== TG 17:0_36:1 ==

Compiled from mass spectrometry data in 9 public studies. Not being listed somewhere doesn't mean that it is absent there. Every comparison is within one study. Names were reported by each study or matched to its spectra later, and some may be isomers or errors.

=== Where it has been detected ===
- blood plasma (Homo sapiens) — 3 studies
- blood serum (Homo sapiens) — 1 study
- umbilical cord blood plasma (Homo sapiens) — 1 study
- T-47D cells (Homo sapiens) — 1 study
- A549 cells (Homo sapiens) — 1 study
- bone marrow-derived macrophages (Mus musculus) — 1 study
- liver (Mus musculus) — 1 study

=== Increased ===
- acetylated LDL preload vs untreated — bone marrow-derived macrophages from male C57BL/6J mice — 4.1× (n=4)
- TLR2 ligand (48 h) vs untreated — bone marrow-derived macrophages from male C57BL/6J mice — 2.3× (n=4)
- TLR3 ligand (48 h) vs untreated — bone marrow-derived macrophages from male C57BL/6J mice — 15× (n=4)
- TLR4 ligand (48 h) vs untreated — bone marrow-derived macrophages from male C57BL/6J mice — 34× (n=4); this study has 5 more such comparisons
- TLR3 ligand (24 h) vs untreated — bone marrow-derived macrophages differentiated in culture from C57BL/6J mice — 2.3× (n=4)
- TLR4 ligand (24 h) vs untreated — bone marrow-derived macrophages differentiated in culture from C57BL/6J mice — 2.9× (n=4)
- TLR2 ligand (48 h) vs untreated — bone marrow-derived macrophages differentiated in culture from C57BL/6J mice — 2.2× (n=4)
- TLR3 ligand (48 h) vs untreated — bone marrow-derived macrophages differentiated in culture from C57BL/6J mice — 7.4× (n=4); this study has 3 more such comparisons
- TLR2 ligand (48 h) vs untreated, wild type — bone marrow-derived macrophages from C57BL/6J mice — 2.5× (n=4)
- TLR3 ligand (48 h) vs untreated, wild type — bone marrow-derived macrophages from C57BL/6J mice — 5.6× (n=3)
- TLR4 ligand (48 h) vs untreated, wild type — bone marrow-derived macrophages from C57BL/6J mice — 12× (n=4)
- TLR2 ligand (48 h) vs untreated, TRIF knockout — bone marrow-derived macrophages from C57BL/6J mice — 2× (n=4); this study has 2 more such comparisons
- TLR2 ligand (48 h) vs untreated — bone marrow-derived macrophages from C57BL/6J mice — 3× (n=4)
- TLR3 ligand (48 h) vs untreated — bone marrow-derived macrophages from C57BL/6J mice — 19× (n=4)
- TLR4 ligand (48 h) vs untreated — bone marrow-derived macrophages from C57BL/6J mice — 17× (n=4)
- TLR7 ligand (48 h) vs untreated — bone marrow-derived macrophages from C57BL/6J mice — 9.5× (n=4); this study has 2 more such comparisons
- interferon-beta vs untreated — bone marrow-derived macrophages from C57BL/6J mice, wild-type — 2× (n=4)
- interferon-gamma vs untreated — bone marrow-derived macrophages from C57BL/6J mice, wild-type — 1.8× (n=4)
- TLR3 ligand vs untreated — bone marrow-derived macrophages from C57BL/6J mice, wild-type — 8× (n=4)
- TLR4 ligand vs untreated — bone marrow-derived macrophages from C57BL/6J mice, wild-type — 7.1× (n=4); this study has 4 more such comparisons
- chronic 10% CCl4 vs olive oil control — liver of adult male mice — 1.9× (n=6)
- giredestrant (1 nM, 7 days) vs DMSO — human MCF-7 breast cancer cells — 1.8× (n=4)
- palbociclib (200 nM, 7 days) vs DMSO — human MCF-7 breast cancer cells — 1.7× (n=4)
- giredestrant plus palbociclib (7 days) vs DMSO — human MCF-7 breast cancer cells — 4.2× (n=4)

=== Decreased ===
- doxycycline vs no doxycycline, luciferase construct — human A549 lung cancer cells with doxycycline-inducible NRF2 shRNA and rescue construct — 1.7× (n=4)
- giredestrant plus palbociclib (7 days) vs DMSO — human T-47D breast cancer cells — 1.9× (n=4)